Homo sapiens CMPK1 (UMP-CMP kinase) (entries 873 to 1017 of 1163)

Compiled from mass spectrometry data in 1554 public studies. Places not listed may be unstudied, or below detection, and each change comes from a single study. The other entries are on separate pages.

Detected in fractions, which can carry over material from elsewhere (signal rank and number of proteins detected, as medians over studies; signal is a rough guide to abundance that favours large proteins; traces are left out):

- frontal cortex, sarkosyl-insoluble fraction — rank 210 of 2100 (1 study)
- LoVo cells, culture medium — rank 240 of 2100 (1 study)
- HT-29 cells, culture medium — rank 260 of 2200 (1 study)
- stomach, ultrafiltrate below 10 kDa — rank 240 of 1700 (1 study)
- HepaRG cells, culture medium — rank 150 of 640 (1 study)
- fibroblasts, cytosol — rank 470 of 6100 (1 study)
- aorta, heparin cation exchange peak — rank 260 of 1900 (1 study)
- liver, S9 fraction — rank 180 of 850 (1 study)
- apoptotic bodies, extracellular vesicles — rank 290 of 2200 (1 study)
- LS1034 cells, culture medium — rank 470 of 5700 (1 study)
- brain, sarkosyl-insoluble fraction — rank 320 of 2500 (1 study)
- fibroblasts, cytosol (Homo sapiens with Murine respirovirus) — rank 490 of 5900 (1 study)
- MIA PaCa-2 cells, soluble fraction — rank 290 of 2000 (1 study)
- MCF10A cells, extracellular vesicles — rank 310 of 2100 (1 study)
- nasal epithelial cells, mucus — rank 440 of 4000 (1 study)
- HEK293 cells, cytosol — rank 410 of 3500 (1 study)
- C91/PL cells, virions (Homo sapiens with Human T-lymphotropic virus 1) — rank 330 of 2100 (1 study)
- angular gyrus, sarkosyl-insoluble fraction — rank 630 of 7500 (1 study)
- LN-308 cells, culture medium — rank 240 of 1100 (1 study)
- pancreatic ductal adenocarcinoma cells, secretome — rank 410 of 3100 (1 study)
- liver, RIPA-insoluble fraction — rank 290 of 1600 (1 study)
- amniotic epithelial cells, culture medium — rank 220 of 890 (1 study)
- MDA-MB-231 cells, cytosol — rank 490 of 4200 (1 study)
- THP-1 cells, culture medium — rank 340 of 2000 (1 study)
- foreskin fibroblasts, cytoplasm — rank 610 of 5900 (1 study)
- MDA-MB-231 cells, sheddome supernatant — rank 360 of 2100 (1 study)
- Caco-2 cells, culture medium — rank 370 of 2100 (2 studies, 320 to 410)
- engineered vascular tissue, soluble extract — rank 750 of 8100 (1 study)
- bronchial epithelial cells, mucus — rank 520 of 4000 (1 study)
- HepG2 cells, culture medium — rank 280 of 1100 (1 study)
- HPDE cells, culture medium — rank 380 of 2000 (1 study)
- cerebral cortex, insoluble fraction — rank 300 of 1200 (1 study)
- BEAS-2B cells, cytoplasm — rank 540 of 3800 (1 study)
- brain white matter, myelin — rank 590 of 4600 (1 study)
- RKO cells, culture medium — rank 410 of 2200 (1 study)
- iPSC-derived astrocytes, extracellular vesicles — rank 530 of 3600 (1 study)
- SW480 cells, culture medium — rank 550 of 3700 (2 studies, 450 to 650)
- AsPC-1 cells, culture medium — rank 340 of 1300 (1 study)
- pancreatic cancer cell lines, culture medium — rank 590 of 4100 (1 study)
- myotubes, culture medium — rank 460 of 2500 (1 study)
- hemodialysis filter membrane eluate, eluate — rank 300 of 1000 (1 study)
- fibroblasts, culture medium — rank 390 of 1700 (1 study)
- engineered vascular tissue, ECM-enriched extract (guanidine) — rank 850 of 7800 (1 study)
- angular gyrus, Sarkosyl-soluble fraction — rank 610 of 4000 (1 study)
- MHCC97L cells, culture medium — rank 320 of 1100 (1 study)
- MIA PaCa-2 cells, culture medium — rank 500 of 2600 (2 studies, 420 to 580)
- lung cancer cell lines, culture medium — rank 630 of 4100 (1 study)
- urine, extracellular vesicles — rank 390 of 1600 (2 studies, 370 to 410)
- iPSC-derived astrocytes, extracellular vesicles (Homo sapiens with JC polyomavirus) — rank 590 of 3600 (1 study)
- BxPC-3 cells, culture medium — rank 510 of 2600 (1 study)
- COLO 205 cells, culture medium — rank 480 of 2200 (1 study)
- brain microvascular endothelial cells, culture medium — rank 420 of 1700 (1 study)
- lung, soluble fraction — rank 490 of 2300 (1 study)
- pancreatic cancer cells, culture medium — rank 380 of 1300 (1 study)
- aorta, whole extract — rank 470 of 2000 (1 study)
- pancreatic cancer stem cells, culture medium — rank 400 of 1400 (1 study)
- brain microvascular endothelial cells, extracellular vesicles — rank 500 of 2200 (2 studies, 430 to 580)
- HUVEC, culture medium — rank 600 of 3100 (1 study)
- MDA-MB-468 cells, culture medium — rank 530 of 2400 (1 study)
- cancer-associated fibroblasts, culture medium — rank 710 of 4100 (1 study)
- 3D bone model, culture medium — rank 530 of 2300 (1 study)
- HNSCC cell lines, culture medium — rank 610 of 3000 (1 study)
- HCT116 cells, culture medium — rank 560 of 2400 (2 studies, 440 to 670)
- PANC-1 cells, culture medium — rank 610 of 2800 (1 study)
- liver, RIPA-soluble fraction — rank 540 of 2200 (1 study)
- HS-5 cells, culture medium — rank 500 of 1900 (1 study)
- stem cells from human exfoliated deciduous teeth, culture medium — rank 540 of 2100 (1 study)
- pancreatic stellate cells, culture medium — rank 540 of 2100 (1 study)
- SUIT-2 cells, culture medium — rank 510 of 1900 (1 study)
- MDS-L cells, nucleus — rank 580 of 2400 (1 study)
- MDA-MB-231 cells, culture medium — rank 640 of 2800 (2 studies, 630 to 650)
- fetal cortex cerebroids, cellular CHAPS-soluble fraction — rank 630 of 2700 (1 study)
- U937 cells, culture medium — rank 550 of 2100 (1 study)
- glioblastoma cells, culture medium — rank 580 of 2300 (2 studies, 530 to 640)
- iPSC-derived cortical neurons, insoluble fraction — rank 690 of 3200 (1 study)
- MDA-MB-231 cells, extracellular vesicles — rank 560 of 2000 (1 study)
- MEG-01 cells, secretome — rank 600 of 2300 (1 study)
- IMR-90 cells, soluble fraction — rank 1000 of 7100 (1 study)
- colorectal cancer cell lines, culture medium — rank 800 of 4100 (1 study)
- amniotic fluid, extracellular vesicles — rank 730 of 3400 (1 study)
- HCT116 cells, cytoplasm — rank 710 of 3000 (2 studies, 690 to 730)
- iPSC-derived astrocytes, culture medium — rank 740 of 3100 (1 study)
- blood plasma, depleted of abundant proteins — rank 740 of 3100 (2 studies, 350 to 1100)
- virions (Human betaherpesvirus 5 with Homo sapiens) — rank 690 of 2800 (1 study)
- Huh7 cells, cytoplasm — rank 1000 of 5700 (1 study)
- SiHa cells, cytoplasm — rank 630 of 2200 (1 study)
- HIPEC cells, extracellular vesicles (Homo sapiens with Human betaherpesvirus 5) — rank 660 of 2300 (1 study)
- dental pulp stem cells, culture medium — rank 660 of 2300 (1 study)
- NCI-H358 cells in decellularized lung scaffold, extracellular matrix extract (Homo sapiens with Rattus norvegicus) — rank 760 of 3000 (1 study)
- Kelly cells, plasma membrane — rank 820 of 3400 (1 study)
- vascular smooth muscle cells, extracellular vesicles — rank 890 of 3900 (1 study)
- spinal cord, synaptoneurosomes — rank 1100 of 5500 (1 study)
- fibroblasts, mitochondria-enriched membranes — rank 820 of 3100 (1 study)
- HEK293 cells, soluble fraction — rank 970 of 4300 (1 study)
- BLaER1 cells, chromatin — rank 1100 of 4800 (1 study)
- fetal cortex cerebroids, soluble ECM fraction — rank 810 of 2800 (1 study)
- PC-3 cells, membranes — rank 1100 of 4600 (1 study)
- pancreatic cancer cell lines, cell surface — rank 1000 of 3600 (1 study)
- neuroblastoma xenograft, plasma membrane — rank 1200 of 4400 (1 study)
- 16HBE14o- cells, microvesicles — rank 1100 of 3800 (1 study)
- HBEC34-KT cells, culture medium — rank 1300 of 5000 (1 study)
- cerebral cortex, microvessels — rank 1400 of 6100 (1 study)
- LAPC-4 cells, extracellular vesicles — rank 1500 of 5600 (1 study)
- naive pluripotent stem cells, chromatin — rank 1500 of 5600 (1 study)

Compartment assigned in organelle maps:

- cytosol — U2OS cells, NCI-H1975 cells, Flp-In 293 cells, HFFF2 cells, HEK293 cells, SGBS adipocytes, SGBS preadipocytes, THP-1 cells, CFBE41o- cells, A549 cells

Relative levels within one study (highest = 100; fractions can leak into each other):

- haematopoietic and lymphoid cancer cell lines 100, large intestine cancer cell lines 63, kidney cancer cell lines 58, prostate cancer cell lines 51, down to pleura cancer cell lines 27
- HCC70 cells 100, SK-BR-3 cells 87, HCC1187 cells 86, HCC1954 cells 71, down to LCC2 cells 48
- cortical neurons 100, neural progenitor cells 60, induced pluripotent stem cells 15
- hepatocytes 100, liver sinusoidal endothelial cells 20, hepatic stellate cells 17, Kupffer cells 10
- foreskin fibroblasts 100, embryoid bodies 36, induced pluripotent stem cells 26
- HT-29 cells 100, RKO cells 100, induced pluripotent stem cells 26
- foreskin fibroblasts 100, embryoid bodies 49, embryonic stem cells 37
- foreskin fibroblasts 100, embryoid bodies 51, embryonic stem cells 40
- SET-2 cells 100, MV4-11 cells 74, UT-7 cells 67, HEL92.1.7 cells 66, down to OCI-AML5 cells 22
- TT cells 100, COR-L24 cells 70, SU.86.86 cells 49, KYSE-270 cells 36
- AsPC-1 cells 100, Hs 766T cells 88, MIA PaCa-2 cells 53, PL45 cells 41
- foreskin fibroblasts 100, 2102Ep cells 58, embryonic stem cells 28
- NUGC cells 100, MKN cells 43, HFE cells 13
- HUVEC 100, iPSC-derived endothelial cells 81, induced pluripotent stem cells 14
- fractions of trophectoderm stem cells: extracellular vesicles 100, whole 43
- CAL-33 cells 100, SK-N-AS cells 81, Jurkat cells 73, HEK293T cells 43
- adipocytes 100, white adipose tissue 86, stromal vascular fraction 48
- RPE1 cells 100, U2OS cells 64, HCT116 cells 50, HEK293T cells 46
- Huh7 cells 100, PLC/PRF/5 cells 73, SNU-387 cells 66, HuH-1 cells 64, down to PH5CH hepatocytes 26
- K562 cells 100, SK-MEL-147 cells 75, NCI-H1975 cells 65, A431 cells 60, down to MCF7 cells 35
- HPAC cells 100, MIA PaCa-2 cells 92, SW1990 cells 75, AsPC-1 cells 63, down to PANC-1 cells 28
- Huh7 cells 100, PLC/PRF/5 cells 73, SNU-387 cells 65, HuH-1 cells 64, down to PH5CH cells 26
- GIN28 cells membranes 100, GIN8 cells membranes 68, GIN31 cells membranes 57, astrocytes membranes 46
- CaOV3 cells 100, KURAMOCHI cells 95, SK-OV-3 cells 81, OVSAHO cells 81, down to A2780 cells 31
- reticulocytes 100, red blood cells 55, bone marrow reticulocytes 35
- fractions of neural stem cells: cytosol 100, whole 93, nucleus 20
- MOLM-16 cells 100, K562 cells 81, NOMO-1 cells 40
- fractions of MDA-MB-231 cells: motile vesicles 100, blebbisomes 72, large extracellular vesicles 48, small extracellular vesicles 47

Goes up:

- human 22Rv1 prostate cancer cells | PeS-9 (4 µM, 48 h) vs DMSO vehicle | 2-fold (n=3)
- human A549 lung adenocarcinoma cells | bleomycin (60 ug/mL, 72 h) vs DMSO control | 1.6-fold (n=5)
- primary B cells isolated from human peripheral blood and cultured | EBV infection (14 days) vs uninfected | 1.3-fold (n=3)
- primary B cells isolated from human peripheral blood and cultured | EBV infection (28 days) vs uninfected | 1.4-fold (n=3)
- high-abundance-protein-depleted serum from adult humans | COVID-19 patients vs healthy controls | 1.5-fold (n=7)
- human Calu-3 cells | SARS-CoV-2 infection (24 h) vs mock | 2.2-fold (n=3)
- human cerebral organoids derived from stem cells | day 25 vs day 0 of differentiation | 1.4-fold (n=4)
- human cerebral organoids derived from stem cells | day 43 vs day 0 of differentiation | 1.6-fold (n=4)
- human cerebral organoids derived from stem cells | day 70 vs day 0 of differentiation | 2.3-fold (n=4)
- human cerebral organoids derived from stem cells | day 120 vs day 0 of differentiation | 2.6-fold (n=4)
- human CHLA-266 atypical teratoid/rhabdoid tumor cells | KIF3A knockdown vs control siRNA | 1.6-fold (n=4)
- differentiated epithelial cells of human colon organoids grown in vitro vs stem cells of human colon organoids grown in vitro | differentiated cells vs stem cells | 1.5-fold (n=3)